Title: Nit2 (Omega-amidase NIT2), Mus musculus [Q9JHW2] (entries 1 to 209 of 419)

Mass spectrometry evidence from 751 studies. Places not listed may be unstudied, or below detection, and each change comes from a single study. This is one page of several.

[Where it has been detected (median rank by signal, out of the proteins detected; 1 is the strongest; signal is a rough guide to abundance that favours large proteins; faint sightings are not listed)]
kidney tubules — #450 of 6100 (2 studies, 340 to 560)
pancreatic epithelial cells — #430 of 5400 (1 study)
liver — #390 of 4400 (98 studies, middle half 320 to 490)
pluripotent stem cells — #500 of 7000 (1 study)
muscle-tendon junction — #360 of 3400 (1 study)
hepatocytes — #400 of 3600 (6 studies, 210 to 1200)
kidney — #450 of 4600 (29 studies, middle half 390 to 560)
adipose tissue — #690 of 6500 (1 study)
muscle — #510 of 3500 (2 studies, 460 to 560)
left ventricle — #590 of 4600 (7 studies, 200 to 710)
right ventricle — #640 of 4800 (4 studies, 470 to 790)
brown adipose tissue — #590 of 3800 (12 studies, middle half 450 to 630)
reprogrammed hepatocytes — #620 of 3800 (1 study)
liver sinusoidal endothelial cells — #820 of 6500 (1 study)
heart infarct border zone — #550 of 2900 (1 study)
lung fibroblasts — #870 of 7100 (1 study)
heart — #610 of 3400 (35 studies, middle half 510 to 770)
heart left ventricle — #580 of 2500 (8 studies, middle half 500 to 670)
CGR8 cells — #890 of 6000 (1 study)
glomerulus — #920 of 6100 (5 studies, 740 to 1400)
tendon — #720 of 3600 (1 study)
ovary — #1000 of 6900 (2 studies, 970 to 1000)
kidney cortex — #510 of 1700 (2 studies, 270 to 740)
lens fiber cells — #610 of 2300 (1 study)
submandibular gland — #790 of 3900 (1 study)
rectus femoris muscle — #660 of 2700 (1 study)
cancer-associated fibroblasts — #940 of 5500 (1 study)
spermatogonia — #980 of 5900 (2 studies, 820 to 1100)
B16-F10 cells — #1100 of 7400 (1 study)
astrocytes — #1100 of 6800 (2 studies, 920 to 1200)
spermatocytes — #1100 of 7000 (1 study)
primary hepatocytes — #920 of 4900 (2 studies, 770 to 1100)
neuroblastoma tumor — #1200 of 8200 (2 studies, 1000 to 1400)
skin fibroblasts — #980 of 5400 (1 study)
cortical cultures — #870 of 4200 (1 study)
preMegE bone marrow progenitors — #870 of 4200 (1 study)
gastrocnemius muscle — #700 of 2700 (7 studies, 330 to 2100)
extensor digitorum longus muscle — #780 of 3400 (2 studies, 750 to 820)
preCFU-E bone marrow progenitors — #920 of 4400 (1 study)
embryonic stem cells — #980 of 4900 (26 studies, middle half 860 to 1400)
diaphragm — #1100 of 6100 (1 study)
NCU10K cells — #860 of 3600 (1 study)
cecum — #940 of 4200 (1 study)
quadriceps muscle — #810 of 3100 (3 studies, 660 to 2300)
soleus muscle — #860 of 3500 (8 studies, middle half 780 to 940)
skeletal muscle — #840 of 3300 (15 studies, middle half 660 to 1100)
thoracic aorta — #1300 of 7900 (1 study)
reticulocytes — #660 of 2000 (1 study)
urine — #660 of 2000 (1 study)
gastruloids — #1100 of 5000 (1 study)
RAW264.7 cells (Mus musculus with Streptococcus suis) — #810 of 2800 (1 study)
cultured microglia — #1300 of 7000 (1 study)
neural retina — #1200 of 6200 (2 studies, 1200 to 1300)
peripheral nerve — #860 of 2900 (1 study)
paw skin — #1300 of 6900 (2 studies, 1100 to 1500)
subcutaneous adipose tissue — #1300 of 6200 (2 studies, 1200 to 1300)
cortical cultures (Mus musculus with Human alphaherpesvirus 1) — #1000 of 4100 (1 study)
left atrium — #1200 of 5300 (2 studies, 980 to 1400)
cardiomyocytes — #690 of 1800 (3 studies, 520 to 740)
femur — #1000 of 3700 (2 studies, 610 to 1400)
forearm bone — #1300 of 6400 (1 study)
spleen T cells — #950 of 3300 (1 study)
blood progenitor cells — #1500 of 8300 (1 study)
small intestine — #1200 of 5200 (3 studies, 420 to 1900)
pancreas — #1200 of 4800 (4 studies, 500 to 1900)
spinal cord neural stem cells — #1200 of 5400 (1 study)
epididymal white adipose tissue — #1200 of 4800 (5 studies, 820 to 1600)
sublingual gland — #1100 of 3900 (1 study)
kidney (Mus musculus with Mouse kidney parvovirus) — #780 of 2100 (1 study)
peritoneal macrophages — #1400 of 6800 (1 study)
right atrium — #1300 of 5500 (2 studies, 1100 to 1500)
tibialis anterior muscle — #780 of 2000 (3 studies, 670 to 1100)
subcutaneous white adipose tissue — #1400 of 6100 (3 studies, 880 to 1400)
gonadal adipose tissue — #1400 of 6400 (1 study)
forebrain — #1500 of 7600 (1 study)
T cells — #1300 of 5100 (4 studies, 680 to 2400)
pelvis — #1400 of 6100 (1 study)
cardiac outflow tract — #1400 of 6200 (1 study)
CLU177 cells — #1100 of 4100 (1 study)
triceps brachii muscle — #800 of 2000 (1 study)
liver endothelial cells — #1200 of 4100 (1 study)
muscle satellite cells — #940 of 2700 (1 study)
visceral adipose tissue — #1400 of 6300 (2 studies, 1300 to 1600)
spleen — #1500 of 6600 (11 studies, middle half 1300 to 2100)
cortical astrocytes — #1500 of 6500 (1 study)
N9 microglia — #1500 of 6300 (1 study)
skeletal muscle fibers — #800 of 1800 (1 study)
saliva — #970 of 2700 (1 study)
somites — #1600 of 7500 (1 study)
spinal cord macrophages — #1700 of 8400 (1 study)
neural progenitor cells — #1300 of 4600 (2 studies, 1200 to 1400)
anterior presomitic mesoderm — #1600 of 7500 (1 study)
spinal cord stem cell cultures — #1300 of 4900 (1 study)
hypothalamus — #1500 of 6200 (6 studies, 1300 to 1600)
small cell lung cancer cells — #1400 of 5700 (1 study)
IMG microglial cells — #1700 of 7700 (2 studies, 1500 to 1900)
neocortex — #1400 of 5100 (1 study)
nucleus accumbens — #1400 of 5400 (1 study)
posterior presomitic mesoderm — #1600 of 7400 (1 study)
bEnd.3 cells — #1400 of 5300 (2 studies, 1100 to 1700)
cochlea — #740 of 1500 (1 study)
naive CD8+ T cells — #1300 of 4700 (2 studies, 1200 to 1500)
striatum — #1400 of 5400 (8 studies, middle half 1300 to 1600)
lens — #1100 of 3100 (2 studies, 950 to 1200)
large intestine — #1700 of 7300 (1 study)
BV-2 cells — #1500 of 6000 (5 studies, 1200 to 1900)
ventral tegmental area — #1100 of 3200 (1 study)
thymus — #1700 of 7800 (3 studies, 950 to 2400)
jejunum — #1400 of 5400 (3 studies, 1100 to 1600)
aortic arch — #810 of 1700 (1 study)
embryonic fibroblasts — #1600 of 6400 (21 studies, middle half 1300 to 2000)
splenic CD4+ T cells — #820 of 1700 (1 study)
colon epithelial cells — #1500 of 5800 (4 studies, 1300 to 1800)
CD4+ T cells — #1600 of 6600 (8 studies, middle half 1500 to 1900)
Hoxb8-derived macrophages — #1400 of 5100 (2 studies, 1400 to 1500)
B16 cells — #1500 of 5600 (1 study)
retinal progenitor cells — #1400 of 4700 (1 study)
oocytes and preimplantation embryos — #1100 of 2600 (1 study)
LLC cells — #1500 of 5500 (1 study)
hepatoma cells — #2000 of 8600 (1 study)
2-cell embryo — #910 of 1800 (2 studies, 800 to 1000)
stomach — #1900 of 7700 (3 studies, 1800 to 1900)
gonadal white adipocytes — #1900 of 7600 (1 study)
skin — #1100 of 2600 (3 studies, 1000 to 1800)
AML12 cells — #1600 of 5800 (2 studies, 1400 to 1900)
flexor digitorum brevis muscle — #880 of 1700 (1 study)
pancreatic cancer organoids — #1500 of 5100 (1 study)
preosteoclasts — #1600 of 5600 (1 study)
cortex — #1400 of 4200 (3 studies, 1200 to 1800)
blood plasma — #1100 of 2400 (1 study)
glomeruli — #2200 of 9700 (1 study)
olfactory bulb — #1500 of 4800 (2 studies, 1100 to 2000)
testis — #1600 of 5500 (8 studies, middle half 1300 to 2000)
forepaw — #1300 of 3500 (1 study)
cerebrospinal fluid — #950 of 1800 (1 study)
CD8+ T cells — #1800 of 6700 (11 studies, middle half 1400 to 2500)
immortalized macrophages — #1600 of 4900 (1 study)
1-cell embryo — #1000 of 2000 (2 studies, 960 to 1000)
back skin — #1300 of 3600 (1 study)
gonadal white adipose tissue — #720 of 1000 (1 study)
splenic red pulp macrophages — #1800 of 6400 (1 study)
naive CD4+ T cells — #1200 of 3100 (3 studies, 560 to 2100)
brainstem — #1600 of 5000 (2 studies, 1200 to 2000)
4-cell embryo — #1300 of 3600 (2 studies, 920 to 1800)
neural stem cells — #1300 of 3600 (4 studies, 780 to 1600)
cerebellum — #1700 of 5500 (9 studies, middle half 1400 to 2300)
intestine — #1800 of 6000 (4 studies, 420 to 2600)
lung — #1700 of 5400 (20 studies, middle half 1300 to 1900)
pericytes — #1600 of 5000 (1 study)
sperm — #1500 of 4600 (2 studies, 1300 to 1800)
morula — #1500 of 4300 (2 studies, 960 to 2100)
iKras PDAC cells — #1700 of 5100 (1 study)
sciatic nerve — #1700 of 5500 (6 studies, 1200 to 2000)
calvaria — #1600 of 4600 (1 study)
kidney glomerulus — #2200 of 8800 (1 study)
C2C12 cells — #1800 of 6100 (2 studies, 1400 to 2200)
RAW264.7 cells — #1700 of 5100 (4 studies, 1200 to 2600)
retina — #1600 of 4500 (12 studies, middle half 1300 to 1700)
calvarial osteoblasts — #1600 of 4800 (1 study)
microglia — #1800 of 6000 (9 studies, middle half 1600 to 1900)
embryo head — #2000 of 7400 (1 study)
LM3 cells — #1800 of 5800 (1 study)
intestinal organoids — #1600 of 4600 (3 studies, 1400 to 2400)
fibroblasts — #1900 of 6400 (2 studies, 1800 to 2000)
8-cell embryo — #1500 of 3900 (2 studies, 1000 to 1900)
blastocyst — #1600 of 4400 (3 studies, 1500 to 3200)
lymph node T cells — #2000 of 7000 (1 study)
trachea — #860 of 1300 (1 study)
J774A.1 cells — #1900 of 5900 (1 study)
mammary xenograft tumor (Homo sapiens with Mus musculus) — #2200 of 8100 (1 study)
alveolar type 2 cells — #1500 of 3700 (1 study)
head — #1800 of 5800 (1 study)
thalamus — #2300 of 8800 (1 study)
muscle stem cells — #1900 of 5900 (2 studies, 1400 to 2300)
Y1 cells — #1400 of 3400 (1 study)
dorsal root ganglion macrophages — #1000 of 1900 (1 study)
spinal cord — #1400 of 3400 (4 studies, 220 to 2200)
brain — #1900 of 5700 (36 studies, middle half 1500 to 2400)
late 2-cell embryo — #1800 of 5200 (2 studies, 1700 to 1900)
GT1-7 cells — #1500 of 3700 (1 study)
colon — #1500 of 3700 (10 studies, middle half 1100 to 2000)
colonic mucus — #970 of 1500 (1 study)
prostate — #1400 of 3100 (2 studies, 1300 to 1400)
bone marrow inflammatory monocytes — #2000 of 6700 (1 study)
B cells — #1900 of 6000 (3 studies, 1900 to 2200)
nucleus pulposus — #1600 of 4300 (1 study)
cortico-hippocampal neurons — #1500 of 3800 (1 study)
cerebral cortex — #1800 of 5000 (13 studies, middle half 1700 to 2300)
spleen B cells — #1900 of 5900 (2 studies, 1700 to 2200)
mammary tumor cells — #1300 of 2800 (2 studies, 970 to 1700)
hippocampal neurons — #2200 of 7300 (2 studies, 2100 to 2300)
oocytes — #1500 of 3600 (4 studies, 880 to 4100)
prefrontal cortex — #1900 of 5600 (4 studies, 1600 to 2000)
peritoneal mast cells — #1700 of 4700 (1 study)
distal colon — #2000 of 6000 (1 study)
pre-B cells — #1400 of 3000 (2 studies, 1300 to 1500)
embryonic cerebral cortex — #2000 of 6200 (2 studies, 1700 to 2300)
cultured hippocampal neurons — #1700 of 4400 (1 study)
aortic root — #1300 of 2400 (1 study)
C2C12 myoblasts — #1100 of 1700 (1 study)
mixed forebrain culture — #1500 of 3300 (1 study)
brain endothelial cells — #1800 of 4900 (4 studies, 1700 to 2100)
primary myoblasts — #1900 of 5000 (2 studies, 1600 to 2100)
pancreatic islets — #2200 of 7200 (4 studies, 1900 to 2600)
activated B cells — #2300 of 7800 (2 studies, 2100 to 2600)
round spermatids — #2100 of 6100 (2 studies, 1700 to 2400)
immortalized bone marrow-derived macrophages — #1700 of 4400 (5 studies, 1200 to 2800)
bone marrow-derived macrophages — #2100 of 6100 (9 studies, middle half 1800 to 2500)
aorta — #1800 of 4400 (3 studies, 1600 to 1900)